# Drosophila melanogaster EG:BACR7A4.14 EG:BACR7A4.14 protein

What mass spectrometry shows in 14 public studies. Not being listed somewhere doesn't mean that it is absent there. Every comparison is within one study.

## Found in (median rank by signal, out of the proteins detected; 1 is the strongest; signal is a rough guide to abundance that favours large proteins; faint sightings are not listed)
whole body	rank 350 of 4300 (2 studies, 280 to 420)
prepupa	rank 500 of 6900 (1 study)
larva	rank 710 of 5100 (2 studies, 310 to 1100)
head	rank 750 of 5300 (3 studies, 590 to 1700)
midgut	rank 450 of 1400 (3 studies, 84 to 470)
testis	rank 2100 of 5700 (1 study)
flight muscle	rank 1400 of 2200 (1 study)

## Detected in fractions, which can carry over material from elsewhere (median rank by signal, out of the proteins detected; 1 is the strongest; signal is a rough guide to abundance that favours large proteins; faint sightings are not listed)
brain, mitochondria	rank 580 of 2000 (1 study)

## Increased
dissected guts of adult male Drosophila melanogaster; P. entomophila infection (16 h) vs uninfected: 1.6x (n=5)
indirect flight muscles of adult Drosophila melanogaster; salm knockdown vs wild type: 2.3x (n=2)

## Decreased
adult female Drosophila melanogaster at day 4; Lsp2 RNAi vs lacZ RNAi control: 1.5x (n=6)

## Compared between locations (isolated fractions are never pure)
Drosophila melanogaster; jump muscle vs flight muscle: 1.6x higher (n=2)